== GPX8 Probable glutathione peroxidase 8 in Homo sapiens (entries 1 to 201 of 603) ==

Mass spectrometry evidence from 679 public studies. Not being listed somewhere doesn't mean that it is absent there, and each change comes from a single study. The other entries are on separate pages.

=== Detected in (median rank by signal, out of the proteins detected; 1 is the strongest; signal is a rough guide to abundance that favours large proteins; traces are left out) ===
IMR-90 cells; rank 310 of 7500 (1 study)
lung microvascular endothelial cells; rank 350 of 4600 (1 study)
iPSC-derived cardioids; rank 450 of 4600 (1 study)
fibroblasts (Homo sapiens with Human betaherpesvirus 5); rank 570 of 6900 (1 study)
cancer-associated fibroblasts; rank 630 of 6700 (2 studies, 610 to 640)
fibroblasts; rank 590 of 5700 (6 studies, 320 to 2500)
cholangiocytes; rank 680 of 7500 (1 study)
bone marrow mesenchymal stromal cells; rank 550 of 4800 (2 studies, 360 to 740)
blood outgrowth endothelial cells; rank 720 of 8300 (1 study)
valve interstitial cells; rank 690 of 7600 (1 study)
hTERT-BJ-5ta fibroblasts; rank 430 of 2300 (1 study)
lentoid bodies; rank 830 of 8700 (1 study)
dermal fibroblasts; rank 680 of 5300 (10 studies, middle half 450 to 820)
pericytes (Homo sapiens with Severe acute respiratory syndrome coronavirus 2); rank 760 of 6500 (1 study)
induced hepatocytes; rank 720 of 5900 (1 study)
coronary artery smooth muscle cells; rank 570 of 3600 (2 studies, 540 to 600)
pericytes (Homo sapiens with Human immunodeficiency virus 1 with Severe acute respiratory syndrome coronavirus 2); rank 780 of 6500 (1 study)
HFFF2 cells; rank 820 of 6700 (1 study)
HFF-1 cells; rank 690 of 4700 (4 studies, 390 to 1100)
HFF-1 cells (Homo sapiens with Human betaherpesvirus 5); rank 720 of 5100 (1 study)
pericytes; rank 810 of 6500 (1 study)
teratoma; rank 590 of 3400 (1 study)
bone marrow mesenchymal stem cells; rank 650 of 4000 (3 studies, 410 to 1500)
OV231 cells; rank 880 of 7200 (1 study)
brain endothelial cells; rank 980 of 8500 (1 study)
WM239A cells; rank 900 of 7200 (1 study)
hepatic stellate cells; rank 860 of 6400 (1 study)
MO3.13 cells; rank 500 of 2000 (3 studies, 280 to 2100)
testicular peritubular cells; rank 580 of 2600 (2 studies, 450 to 700)
liver endothelial cells; rank 1100 of 8400 (1 study)
endothelial colony forming cells; rank 1100 of 8300 (1 study)
cultured adipocytes; rank 910 of 6000 (1 study)
AC16 cells; rank 960 of 6500 (2 studies, 740 to 1200)
aortic endothelial cells; rank 940 of 6100 (2 studies, 900 to 970)
KGN cells; rank 780 of 4100 (3 studies, 660 to 1100)
lung endothelial cells; rank 1100 of 8500 (1 study)
cardiac endothelial cells; rank 1100 of 8400 (1 study)
cytotrophoblast progenitor cells; rank 660 of 2900 (1 study)
gingival fibroblasts (Homo sapiens with Human alphaherpesvirus 1); rank 890 of 5200 (1 study)
bone marrow-derived mesenchymal stromal cells; rank 320 of 650 (1 study)
iPSC-derived astrocytes; rank 1000 of 6800 (4 studies, 770 to 2200)
kidney endothelial cells; rank 1100 of 8500 (1 study)
cardiac fibroblasts; rank 720 of 3200 (2 studies, 640 to 800)
neural stem cells; rank 1200 of 8400 (2 studies)
PEO1 cells; rank 1000 of 6300 (1 study)
pancreatic cancer cells; rank 1000 of 6300 (3 studies, 110 to 3400)
iPSC-derived endothelial cells; rank 1100 of 6700 (1 study)
osteoblasts; rank 1100 of 7100 (1 study)
skeletal muscle myotubes; rank 790 of 3400 (2 studies, 740 to 840)
placenta barrier model; rank 1100 of 7000 (1 study)
aortic smooth muscle cells; rank 1000 of 5300 (1 study)
mesenchymal stem cells; rank 960 of 4800 (4 studies, 210 to 2100)
OVSAHO cells; rank 990 of 5000 (1 study)
astrocytes (Homo sapiens with Human immunodeficiency virus 1 with Severe acute respiratory syndrome coronavirus 2); rank 1100 of 5600 (1 study)
oral squamous cell carcinoma; rank 980 of 4600 (1 study)
astrocytes (Homo sapiens with Severe acute respiratory syndrome coronavirus 2); rank 1100 of 5600 (1 study)
synovial fibroblasts; rank 930 of 4100 (2 studies, 910 to 950)
RD cells; rank 1300 of 7700 (2 studies, 1100 to 1500)
SK-MEL-28 cells; rank 1500 of 11000 (1 study)
U-87 MG cells; rank 1300 of 7900 (2 studies, 830 to 1800)
EA.hy926 cells; rank 1300 of 7900 (2 studies, 600 to 2100)
articular chondrocytes; rank 1300 of 7200 (1 study)
LPS141 cells; rank 1200 of 6600 (1 study)
glioblastoma cells; rank 1300 of 7200 (3 studies, 750 to 3400)
HUVEC; rank 1200 of 6000 (7 studies, 930 to 1900)
bone marrow stromal cells; rank 840 of 2800 (2 studies, 780 to 890)
WI-38 cells; rank 800 of 2500 (1 study)
skin fibroblasts; rank 1000 of 4100 (8 studies, middle half 790 to 1000)
BT-549 cells; rank 1300 of 7000 (3 studies, 990 to 3300)
HPNE cells; rank 1100 of 4900 (1 study)
IGROV1 cells; rank 1200 of 5200 (1 study)
liver sinusoidal endothelial cells; rank 1300 of 6800 (1 study)
SNU-387 cells; rank 1300 of 6300 (2 studies, 900 to 1700)
trophectoderm stem cells; rank 890 of 3000 (1 study)
LN-18 cells; rank 770 of 2300 (1 study)
umbilical vein endothelial cells; rank 1200 of 5900 (3 studies, 1000 to 1600)
BJ-5ta cells; rank 1300 of 6400 (1 study)
adipose-derived stem cells; rank 910 of 3100 (1 study)
myoblasts (Homo sapiens with Zika virus); rank 960 of 3300 (1 study)
SaOS-2 cells; rank 1400 of 7000 (1 study)
pleura; rank 1300 of 5500 (1 study)
JHOC-5 cells; rank 1400 of 6900 (2 studies, 1000 to 1800)
iPSC-derived podocytes; rank 1000 of 3400 (1 study)
LX-2 cells; rank 1500 of 7300 (2 studies, 970 to 2000)
1BR3-hTERT cells; rank 1500 of 7400 (1 study)
SK-OV-3 cells; rank 1200 of 4800 (3 studies, 1200 to 2400)
DAOY cells; rank 1400 of 5900 (2 studies, 1300 to 1400)
HFF-1 cells (Homo sapiens with Monkeypox virus); rank 1000 of 3000 (1 study)
hTERT RPE-1 cells; rank 1500 of 7100 (3 studies, 1200 to 2000)
hepatic progenitor cells; rank 1100 of 3400 (1 study)
iPSC-derived cardiac cells; rank 1500 of 6800 (1 study)
coronary artery endothelial cells; rank 1300 of 4700 (3 studies, 1000 to 2400)
hepatocyte-like cells; rank 1000 of 3300 (1 study)
brain microvascular endothelial cells; rank 1300 of 4900 (5 studies, 930 to 1500)
DKFZ-BT66 cells; rank 1400 of 5700 (1 study)
CaOV3 cells; rank 1300 of 5000 (1 study)
GAMG cells; rank 1600 of 7000 (2 studies, 1300 to 1800)
bone marrow mesenchymal progenitor cells; rank 1100 of 3500 (1 study)
ES-2 cells; rank 1300 of 4800 (1 study)
HFE145 cells; rank 910 of 2400 (1 study)
HFFF-TERT fibroblasts (Homo sapiens with Vaccinia virus); rank 1600 of 6900 (2 studies, 1100 to 2000)
Hs 578T cells; rank 1400 of 5800 (1 study)
HFFF-TERT fibroblasts; rank 1600 of 6900 (2 studies, 1100 to 2100)
DKFZ-BT40 cells; rank 1400 of 5600 (1 study)
iPSC-derived midbrain dopaminergic neurons; rank 1600 of 6800 (2 studies, 1200 to 1900)
proximal tubular epithelial cells; rank 1500 of 6400 (1 study)
astrocytes; rank 1200 of 4000 (3 studies, 1000 to 1600)
HSMM-C3 cells; rank 1200 of 4100 (1 study)
HCT-15 cells; rank 1400 of 5400 (1 study)
NCI-H2030 cells; rank 1500 of 5600 (2 studies, 1400 to 1500)
MRC-5 cells (Homo sapiens with Simian adenovirus Y25 with Severe acute respiratory syndrome coronavirus 2); rank 1500 of 5900 (1 study)
cervical squamous cell carcinoma cells; rank 1600 of 6300 (1 study)
MRC-5 cells; rank 1300 of 4700 (2 studies, 1100 to 1600)
foreskin fibroblasts; rank 1100 of 3000 (3 studies, 810 to 2900)
stem cell-derived cerebral organoids; rank 1500 of 5600 (1 study)
SW1990 cells; rank 1700 of 7000 (1 study)
stem cell-derived cardiomyocyte aggregates; rank 1200 of 4000 (1 study)
induced pluripotent stem cells; rank 1700 of 7300 (17 studies, middle half 1300 to 2000)
olfactory neuroepithelial cells; rank 1100 of 2900 (1 study)
meibomian gland carcinoma cells; rank 1200 of 3800 (1 study)
mesangial cells; rank 1700 of 6800 (1 study)
pancreatic stellate cells; rank 1300 of 4200 (1 study)
podocytes; rank 1000 of 2700 (2 studies, 1000 to 1100)
Tig120 fibroblasts; rank 1200 of 3500 (1 study)
N/TERT-1 keratinocytes; rank 1700 of 6900 (1 study)
OMM2.3 cells; rank 1200 of 3300 (1 study)
CuFi-5 cells; rank 1200 of 3700 (1 study)
ABC-1 cells; rank 1200 of 3300 (1 study)
myoblasts; rank 1100 of 2700 (2 studies)
A1847 cells; rank 1400 of 4400 (1 study)
pancreatic tumor; rank 1800 of 7600 (3 studies, 1700 to 3800)
myotubes; rank 1100 of 2500 (3 studies, 540 to 1100)
endometrial stromal cells; rank 750 of 1300 (1 study)
hESC-derived organoids; rank 1800 of 7200 (1 study)
iPSC-derived cardiomyocytes; rank 1700 of 6100 (6 studies, 820 to 2200)
SK-MEL-2 cells; rank 1700 of 6600 (1 study)
U2OS cells; rank 1500 of 4800 (20 studies, middle half 1400 to 1700)
A2780 cells; rank 1900 of 7300 (3 studies, 1400 to 4700)
iPSC-derived myoblasts; rank 1700 of 5700 (1 study)
amniotic fluid cells; rank 1100 of 2700 (1 study)
ACH-3P cells; rank 1100 of 2600 (1 study)
BJ fibroblasts; rank 1100 of 2500 (1 study)
iPSC-derived astrocytes (Homo sapiens with JC polyomavirus); rank 1900 of 7600 (1 study)
OVCAR-8 cells; rank 1700 of 6000 (3 studies, 1100 to 4600)
iPSC-derived neurons; rank 1900 of 6900 (3 studies, 1600 to 4400)
ChiPS4 cells; rank 1400 of 3900 (1 study)
brown adipocytes; rank 1200 of 3100 (1 study)
granulosa cells; rank 1400 of 4000 (4 studies, 1300 to 2000)
myospheres; rank 1100 of 2500 (1 study)
2-cell embryo; rank 1800 of 6100 (1 study)
HFF cells infected with parasites (Toxoplasma gondii with Homo sapiens); rank 1500 of 4000 (1 study)
NCI-H1975 cells; rank 2100 of 7900 (1 study)
HLE-B3 cells; rank 1600 of 4600 (1 study)
glioma stem cells; rank 2000 of 7000 (3 studies, 1600 to 2500)
RH36 cells; rank 1500 of 4300 (1 study)
HT-1080 cells; rank 1700 of 5000 (5 studies, 1000 to 2400)
carotid artery; rank 1100 of 2200 (1 study)
osteosarcoma cells; rank 2000 of 7100 (1 study)
PC-3 cells; rank 2000 of 6600 (8 studies, middle half 1400 to 2500)
SK-MEL-147 cells; rank 2100 of 8000 (1 study)
U251 cells; rank 1800 of 5400 (3 studies, 1100 to 2300)
intracellular in epithelial cells (Pseudomonas aeruginosa with Homo sapiens); rank 1600 of 4200 (1 study)
iPSC-derived macrophages; rank 2400 of 9100 (1 study)
ovarian tumor; rank 2100 of 7300 (3 studies, 1900 to 3300)
NCH82 cells; rank 1300 of 2600 (1 study)
Panc 10.05 cells; rank 1900 of 5500 (1 study)
MIA PaCa-2 cells; rank 1900 of 5600 (8 studies, middle half 1600 to 2400)
BT40 cells; rank 1700 of 4600 (1 study)
jejunal enterocytes; rank 2000 of 6200 (1 study)
RPE1 cells; rank 1600 of 3800 (4 studies, 1100 to 1900)
HT-29 cells; rank 2400 of 8600 (2 studies, 1900 to 2800)
neural progenitor cells; rank 2200 of 7300 (3 studies, 1300 to 3800)
renal proximal tubular epithelial cells (Homo sapiens with BK polyomavirus); rank 2200 of 7500 (1 study)
EBC-1 cells; rank 2200 of 7100 (1 study)
midbrain organoids; rank 2000 of 6300 (1 study)
renal proximal tubular epithelial cells; rank 2200 of 7500 (1 study)
low-grade serous ovarian carcinoma cell lines; rank 1900 of 5500 (1 study)
Flp-In T-REx 293 cells; rank 2400 of 8300 (1 study)
PSN1 cells; rank 2500 of 8900 (1 study)
choroid plexus organoids; rank 2100 of 6300 (1 study)
T24 cells; rank 2000 of 5700 (3 studies, 1200 to 3800)
Ishikawa cells; rank 1900 of 5400 (2 studies, 1200 to 2700)
3D bone model; rank 1500 of 3300 (1 study)
kidney tubular epithelial cells; rank 2600 of 9200 (1 study)
OVCAR-3 cells; rank 2500 of 8700 (2 studies, 2400 to 2600)
A549 cells (Homo sapiens with Influenza A virus); rank 2200 of 7100 (4 studies, 980 to 4400)
DLD-1 cells; rank 2200 of 6600 (5 studies, 1300 to 3600)
cerebral organoids; rank 2100 of 6100 (6 studies, 1000 to 3000)
A549 cells; rank 2200 of 6500 (24 studies, middle half 1800 to 2600)
DU145 cells; rank 2100 of 6200 (2 studies, 1700 to 2500)
HEK293A cells; rank 1800 of 4400 (1 study)
SF188 cells; rank 1400 of 2800 (1 study)
H1299 cells; rank 2300 of 7500 (2 studies, 1800 to 2900)
thoracic aorta; rank 2200 of 6800 (1 study)
aortic valve; rank 1700 of 3800 (1 study)
embryonic stem cells; rank 2300 of 7100 (6 studies, 1400 to 2700)
cardiac microtissue; rank 1600 of 3300 (1 study)
bladder cancer cell lines; rank 1900 of 4900 (1 study)
germinal vesicle oocytes; rank 2100 of 6000 (1 study)
SK-HEP-1 cells; rank 1700 of 3600 (1 study)
SNU-423 cells; rank 2200 of 6600 (1 study)